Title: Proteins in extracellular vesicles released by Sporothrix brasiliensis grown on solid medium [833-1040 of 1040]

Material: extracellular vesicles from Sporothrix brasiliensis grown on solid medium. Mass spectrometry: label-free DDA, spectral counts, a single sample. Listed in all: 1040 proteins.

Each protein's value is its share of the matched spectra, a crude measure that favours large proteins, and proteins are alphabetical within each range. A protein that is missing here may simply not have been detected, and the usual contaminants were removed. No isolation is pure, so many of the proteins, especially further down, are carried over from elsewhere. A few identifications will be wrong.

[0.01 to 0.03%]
- A0ABP0DF88 (3-methylcrotonyl-CoA carboxylase alpha subunit)
- ADE4 (Amidophosphoribosyltransferase)
- AIP1 (WD40 repeat-like protein)
- AKR1 (Palmitoyltransferase)
- APT1 (adenine phosphoribosyltransferase)
- ARC19 (Actin-related protein 2/3 complex subunit 4)
- ARG1 (argininosuccinate synthase)
- ARL2 (ADP-ribosylation factor-like protein 2)
- ARO3 (Phospho-2-dehydro-3-deoxyheptonate aldolase)
- ARP8 (Actin-like protein arp8)
- ATG7 (Ubiquitin-like modifier-activating enzyme ATG7)
- BFR2 (Protein BFR2)
- BUD7 (Bud site selection protein)
- bzz1 (Protein BZZ1)
- CAB2 (Phosphopantothenate--cysteine ligase cab2)
- CAP1 (F-actin-capping protein subunit alpha)
- CAP2 (F-actin-capping protein subunit beta)
- CBR1 (NADH-cytochrome b5 reductase)
- COF1 (Cofilin)
- COX12 (Cytochrome c oxidase subunit)
- COX4 (Cytochrome c oxidase subunit 4)
- CWH43 (Protein cwh43)
- CYC3 (Holocytochrome c-type synthase)
- CYR1 (cysteine--tRNA ligase)
- CYS3 (cystathionine gamma-lyase)
- dak1 (Dihydroxyacetone kinase Dak1)
- DBP8 (RNA helicase)
- DCR2 (Phosphatase dcr2)
- EHD3 (3-hydroxyisobutyryl-CoA hydrolase)
- ERG13 (Hydroxymethylglutaryl-CoA synthase)
- ERT1 (Transcriptional regulator of nonfermentable carbon utilization)
- ESF1 (Pre-rRNA-processing protein esf1)
- FRM2 (Type II nitroreductase)
- FZO1 (Mitofusin)
- GAL10 (UDP-glucose 4-epimerase)
- gap1 (RasGAP protein)
- GAS4 (1,3-beta-glucanosyltransferase)
- GEF2 (Chloride channel protein)
- GLE2 (RNA export factor gle2)
- GLR1 (Glutathione reductase)
- GPA2 (Guanine nucleotide-binding protein alpha-2 subunit)
- GUT1_2 (glycerol kinase)
- HGT3 (Ribulose bisphosphate carboxylase large chain)
- HIS5 (histidinol-phosphate transaminase)
- HNT1 (Adenosine 5'-monophosphoramidase)
- hob1 (BAR adaptor protein Hob1)
- HXT5 (Hexose transporter hxt5)
- KEX1 (Pheromone-processing carboxypeptidase KEX1)
- kri1 (Kinetochore protein Spc24)
- KU70 (ATP-dependent DNA helicase II subunit 1)
- LEU5_1 (Mitochondrial thiamine pyrophosphate carrier 1)
- LSC1 (Succinate--CoA ligase)
- LST8 (TOR complex subunit lst8)
- MAK21 (RNA-binding ribosome biosynthesis protein mak21)
- MCM5 (DNA replication licensing factor MCM5)
- MET12 (Methylenetetrahydrofolate reductase 1)
- MET13 (Methylenetetrahydrofolate reductase (NAD(P)H) met13)
- MEX67 (Nuclear mRNA export, poly(A)+RNA binding protein)
- MIC33 (Mitochondrial 2-oxoglutarate/malate carrier protein)
- MKK1 (Protein kinase C signaling pathway involved MAPKK protein)
- MNN4_1 (Mannosyltransferase)
- MRD1 (Multiple RNA-binding domain-containing protein 1)
- mtd1 (Methylenetetrahydrofolate dehydrogenase)
- mug81 (Steryl acetyl hydrolase mug81)
- NAT10 (RNA cytidine acetyltransferase)
- NdufS8 (Ndufs8, ubiquinone oxidoreductase 23 kd subunit)
- NMD5 (Nonsense-mediated mRNA decay protein 5)
- NOC2 (Nucleolar Complex 2 protein)
- NPL6 (Chromatin structure-remodeling complex subunit RSC7)
- NSA2 (Ribosome biogenesis protein NSA2 homolog)
- OST1 (Dolichyl-diphosphooligosaccharide--protein glycosyltransferase subunit 1)
- PAM16 (Mitochondrial import inner membrane translocase subunit TIM16)
- PAN3 (PAN2-PAN3 deadenylation complex subunit PAN3)
- PBP2 (PAB1 binding protein)
- PCT1 (choline-phosphate cytidylyltransferase)
- PFY1 (Profilin)
- PHO85 (cyclin-dependent kinase)
- PHO91 (Low-affinity phosphate transporter)
- PMM1 (Phosphomannomutase)
- PRD1_1 (Metalloendopeptidase)
- PRE3 (Proteasome subunit beta)
- PTC2 (protein-serine/threonine phosphatase)
- puf6 (Pumilio y domain member 6)
- QCR7 (Cytochrome b-c1 complex subunit 7)
- RBD2 (rhomboid protease)
- RCF1 (Respiratory supercomplex factor 1, mitochondrial)
- RER2 (Alkyl transferase)
- rga8 (Rho-GTPase-activating protein 8)
- RIM1 (SsDNA-binding protein, mitochondrial)
- rio1 (Serine/threonine-protein kinase RIO1)
- RIX7 (Ribosome bioproteinsis ATPase rix7)
- RLI1 (Fe-S cluster-binding ribosome biosynthesis protein)
- RPL44 (40s ribosomal protein L44e)
- RPN7 (Proteasome regulatory particle subunit)
- RPS21 (40S ribosomal protein S21)
- SCON3 (E3 ubiquitin ligase complex SCF subunit)
- SDA1 (Protein SDA1)
- SEC61 (Translocon subunit)
- sed5 (Integral membrane protein SED5)
- SEPCBS119000_002085 (Uncharacterized protein)
- SEPCBS119000_002791 (Glutamate carboxypeptidase II)
- SEPCBS119000_002826 (HTH La-type RNA-binding domain-containing protein)
- SEPCBS119000_003166 (Peptidase M20 dimerisation domain-containing protein)
- SEPCBS119000_004949 (Succinyl-CoA:3-ketoacid-coenzyme A transferase)
- SEPCBS119000_005012 (1,3-beta-glucanosyltransferase)
- SEPCBS57363_000532 (Inhibitor of growth protein N-terminal histone-binding domain-containing protein)
- SEPCBS57363_001713 (STAS domain-containing protein)
- SEPCBS57363_002615 (PSP proline-rich domain-containing protein)
- SEPCBS57363_002955 (LYC1 C-terminal domain-containing protein)
- SEPCBS57363_003081 (Coatomer subunit alpha)
- SEPCBS57363_003292 (ATP-dependent RNA helicase)
- SEPCBS57363_003688 (WSC domain-containing protein)
- SEUCBS140593_000315 (RRM domain-containing protein)
- SEUCBS140593_000386 (Blocked early in transport 1)
- SEUCBS140593_000394 (K Homology domain-containing protein)
- SEUCBS140593_000450 (AMP-dependent synthetase/ligase domain-containing protein)
- SEUCBS140593_000481 (Uncharacterized protein)
- SEUCBS140593_000602 (Reticulon-like protein)
- SEUCBS140593_000732 (Opa3 domain containing protein)
- SEUCBS140593_001069 (aldehyde dehydrogenase (NAD(+)))
- SEUCBS140593_001370 (DJ-1/PfpI domain-containing protein)
- SEUCBS140593_001531 (Oxidoreductase)
- SEUCBS140593_002562 (Type II pantothenate kinase)
- SEUCBS140593_002586 (PH domain-containing protein)
- SEUCBS140593_002630 (Mitochondrial K+-H+ exchange-related-domain-containing protein)
- SEUCBS140593_002632 (UDENN domain-containing protein)
- SEUCBS140593_002638 (Pro-apoptotic serine protease NMA111)
- SEUCBS140593_002980 (Aspartate aminotransferase)
- SEUCBS140593_003328 (Methylglutaconyl-CoA hydratase)
- SEUCBS140593_003352 (3-methyl-2-oxobutanoate dehydrogenase (2-methylpropanoyl-transferring))
- SEUCBS140593_003502 (Ribosome maturation protein SDO1)
- SEUCBS140593_003503 (Carboxypeptidase)
- SEUCBS140593_003506 (Insulysin)
- SEUCBS140593_003842 (t-SNARE coiled-coil homology domain-containing protein)
- SEUCBS140593_003987 (PX domain-containing protein)
- SEUCBS140593_004011 (Uncharacterized protein)
- SEUCBS140593_004094 (THIF-type NAD/FAD binding fold domain-containing protein)
- SEUCBS140593_004198 (DUF1750-domain-containing protein)
- SEUCBS140593_004205 (Major facilitator superfamily (MFS) profile domain-containing protein)
- SEUCBS140593_004248 (Uncharacterized protein)
- SEUCBS140593_004404 (3-methylcrotonyl-CoA carboxylase alpha subunit)
- SEUCBS140593_004715 (5-oxoprolinase (ATP-hydrolysing))
- SEUCBS140593_004742 (Rho termination factor N-terminal domain-containing protein)
- SEUCBS140593_004800 (RRM domain-containing protein)
- SEUCBS140593_005805 (Glycosyl transferase family protein)
- SEUCBS140593_005934 (CORD and CS domain protein)
- SEUCBS140593_006056 (beta-glucosidase)
- SEUCBS140593_006137 (DM2 domain-containing protein)
- SEUCBS140593_006419 (Uncharacterized protein)
- SEUCBS140593_006470 (Endoplasmic reticulum-Golgi intermediate compartment protein)
- SEUCBS140593_006490 (Dynein light chain)
- SEUCBS140593_006689 (Cleavage and polyadenylation specificity factor subunit 5)
- SEUCBS140593_006745 (DUF4440 domain-containing protein)
- SEUCBS140593_006955 (Synaptobrevin homolog YKT6)
- SEUCBS140593_007224 (Trafficking protein particle complex subunit BET3)
- SEUCBS140593_007225 (Prp8 binding protein)
- SEUCBS140593_007315 (Cullin family profile domain-containing protein)
- SEUCBS140593_007412 (Glutamine amidotransferase domain-containing protein)
- SEUCBS140593_007531 (FAD/NAD(P)-binding domain-containing protein)
- SEUCBS140593_007914 (3-hydroxyisobutyrate dehydrogenase)
- SEUCBS140593_007945 (Protein Mpv17)
- SEUCBS140593_008084 (Jacalin-type lectin domain-containing protein)
- SEUCBS140593_008092 (Beta-glucosidase)
- SEUCBS140593_008123 (ACT domain-containing protein)
- SEUCBS140593_008298 (Oligopeptide transporter)
- SEUCBS140593_008442 (Glucosidase 2 subunit beta)
- SEUCBS140593_008535 (Xaa-Pro aminopeptidase)
- SEUCBS140593_008598 (Aminopeptidase)
- SEUCBS140593_009328 (Alternative oxidase)
- SEUCBS140593_010018 (Uncharacterized protein)
- SEUCBS140593_010084 (Uncharacterized protein)
- SEUCBS140593_010136 (Mitochondrial pyruvate carrier)
- SEUCBS140593_010244 (Secondary metabolism biosynthetic enzyme)
- SEUCBS140593_010563 (Large ribosomal subunit protein eL14 domain-containing protein)
- SEUCBS140593_010584 (Protein YIP)
- SHO1 (Transmembrane osmosensor)
- sif3 (Sad1-interacting factor 3)
- smd1 (Small nuclear ribonucleoprotein Sm D1)
- SMG1 (Small nuclear ribonucleoprotein G)
- SNX4 (Sorting nexin-4)
- SOD2_1 (Superoxide dismutase)
- SST2 (AMSH/STAMBP protein ubiquitin specific-protease)
- TAF5 (Transcription initiation factor TFIID subunit 5)
- TIM17 (Translocase of the inner membrane)
- TIM8 (Mitochondrial import inner membrane translocase subunit)
- TMA20 (Translation machinery-associated protein 20)
- TMA46 (Translation machinery-associated protein 46)
- TOP2 (DNA topoisomerase 2)
- TOR1 (Serine/threonine-protein kinase TOR)
- TPK2_1 (cAMP-dependent protein kinase)
- TPS3 (Trehalose-6-P synthase/phosphatase complex subunit)
- TRM6_1 (tRNA (adenine(58)-N(1))-methyltransferase non-catalytic subunit TRM6)
- TUP1 (Proteinral transcription repressor)
- ucp10 (UBX domain-containing protein 10)
- UGA1 (4-aminobutyrate aminotransferase)
- URA5 (Orotate phosphoribosyltransferase)
- URA7 (CTP synthase)
- UTP20 (U3 snoRNP protein)
- UTP22 (U3 small nucleolar RNA-associated protein 22)
- utp7 (U3 small nucleolar RNA-associated protein 7)
- vid27 (Vacuolar import and degradation protein 27)
- VMA4 (V-ATPase V1 sector subunit E)
- vps35 (Vacuolar protein sorting-associated protein 35)
- VTC2 (Phosphate metabolism transcription protein)
- WBP1 (Dolichyl-diphosphooligosaccharide--protein glycosyltransferase subunit WBP1)
- XYD1 (D-xylose 1-dehydrogenase (NADP(+), D-xylono-1,5-lactone-forming))
- YME1 (I-AAA protease yme1)
- YND1_1 (Golgi apyrase)